GPX3, glutathione peroxidase, Sus scrofa

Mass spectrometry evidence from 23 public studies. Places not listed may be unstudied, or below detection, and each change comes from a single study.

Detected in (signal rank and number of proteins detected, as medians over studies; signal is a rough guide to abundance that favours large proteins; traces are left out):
* glomerulus; #7 of 1400 (1 study)
* kidney; #68 of 3300 (1 study)
* blood plasma; #39 of 1000 (1 study)
* pituitary gland; #270 of 6400 (1 study)
* blood serum; #65 of 320 (1 study)
* lung; #460 of 4600 (1 study)
* lung; #570 of 6100 (1 study)
* small intestine submucosa; #270 of 1300 (1 study)
* heart; #380 of 2400 (1 study)
* cerebrospinal fluid; #390 of 740 (1 study)
* heart; #720 of 1400 (1 study)
* lung upper lobe; #1100 of 2900 (1 study)
* vocal fold; #820 of 1600 (1 study)
* lung lower lobe; #1300 of 3200 (1 study)
* fermented sausage (Sus scrofa with Lactococcus lactis); #1000 of 1900 (1 study)
* pancreas; #2100 of 6500 (2 studies, 1500 to 2800)
* granulosa cells; #1600 of 3100 (1 study)
* endometrium; #2500 of 5100 (1 study)
* longissimus dorsi muscle; #2800 of 5100 (1 study)
* anterior pituitary cells; #3600 of 6400 (1 study)
* liver; #3600 of 5600 (1 study)

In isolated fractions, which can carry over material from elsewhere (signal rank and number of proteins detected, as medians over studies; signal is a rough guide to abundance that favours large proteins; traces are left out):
* blood plasma, depleted of abundant proteins; #100 of 1100 (1 study)
* small intestine, extracellular matrix; #170 of 700 (1 study)
* breast, decellularized extracellular matrix; #330 of 1300 (1 study)

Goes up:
* longissimus dorsi muscle of large-body Lijiang pigs; 6 months vs 0 months old, large-body Lijiang pigs: 3.7-fold (n=3)
* longissimus dorsi muscle of small-body Lijiang pigs; 6 months vs 0 months old, small-body Lijiang pigs: 3.9-fold (n=3)

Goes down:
* blood plasma of female Yorkshire pigs depleted of abundant proteins, 36 h into the experiment; abdominal sepsis with early APRV vs sham laparotomy: 1.6-fold (n=4)